**Free amino acids in human donor liver biopsies from deceased donors who died of anoxia**

Wedge biopsies of the right liver lobe were taken from deceased donors' livers during cold-storage preservation, before transplantation, and flash frozen in the operating room. These donors had died of anoxia, meaning oxygen deprivation, for example after cardiac arrest. Free amino acids were measured with a targeted liquid chromatography–tandem mass spectrometry assay.

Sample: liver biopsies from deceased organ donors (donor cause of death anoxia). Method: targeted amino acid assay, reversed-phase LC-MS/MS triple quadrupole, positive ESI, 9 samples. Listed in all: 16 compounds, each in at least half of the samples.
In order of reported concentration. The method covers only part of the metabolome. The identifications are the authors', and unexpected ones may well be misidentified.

1. Glutamic acid
2. Glutamine
3. Alanine
4. Glycine  found in 7 of 9
5. Aspartic acid
6. Serine  found in 7 of 9
7. Proline  found in 7 of 9
8. Histidine
9. Threonine  found in 8 of 9
10. Asparagine
11. Valine  found in 7 of 9
12. Leucine
13. Isoleucine  found in 7 of 9
14. Phenylalanine  found in 6 of 9
15. Tyrosine  found in 6 of 9
16. Tryptophan  found in 6 of 9

Glutamate, glutamine, alanine and glycine lead the list, consistent with the liver's role in nitrogen handling and in taking up alanine for gluconeogenesis. The aromatic and branched-chain amino acids are far lower. The tissue was sampled after a period of donor hypoxia and cold ischemia, so levels may reflect preservation as well as normal liver metabolism.